**Escherichia coli yehZ (Glycine betaine-binding protein YehZ) [P33362]**

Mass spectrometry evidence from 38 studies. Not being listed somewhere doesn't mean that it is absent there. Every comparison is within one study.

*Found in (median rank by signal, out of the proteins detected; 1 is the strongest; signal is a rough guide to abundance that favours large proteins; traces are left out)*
- biofilm	rank 550 of 2100 (2 studies, 530 to 560)
- cultured cells (Escherichia coli with Escherichia phage hildybeyeler)	rank 610 of 2400 (1 study)
- cultured cells	rank 700 of 1900 (32 studies, middle half 480 to 930)
- cultured cells (Escherichia coli with Piromyces finnis)	rank 960 of 1600 (1 study)
- cultured cells (Escherichia coli with Escherichia virus T7)	rank 1900 of 2700 (1 study)

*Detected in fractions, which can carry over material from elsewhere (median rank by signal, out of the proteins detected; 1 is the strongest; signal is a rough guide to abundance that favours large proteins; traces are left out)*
- cultured cells, soluble fraction	rank 570 of 2100 (1 study)

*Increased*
- Escherichia coli K-12 cells growing in LB | 90 min outgrowth vs stationary phase (0 min) | 2-fold (n=2)

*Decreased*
- Escherichia coli MG1655 cells grown in LB | dnaKJ deletion vs wild type | 2.9-fold (n=2)
- Escherichia coli clinical strain MS14387 cells | human serum vs RPMI medium, 2 h | 1.5-fold (n=6)
- Escherichia coli K-12 MG1655 cells grown in Gutnick minimal medium and nitrogen-starved for 24 h | hfq deletion vs wild type | 4-fold (n=3)
- Escherichia coli K-12 MG1655 cultures | 5x rnpA49 amplification vs rnpA49 parent, both at 40 C | 1.5-fold (n=2)
- Escherichia coli BW25113 cells grown anaerobically in LB with nitrate | tusA deletion vs wild type | 2-fold (n=3)
- Escherichia coli BW25113 cells grown in M9 minimal medium | glucose plus casamino acids vs glucose only, wild type | 2.2-fold (n=3)
- Escherichia coli cells grown in M9 minimal medium | glucose plus casamino acids vs glucose only, strain LY177 | 2.8-fold (n=3)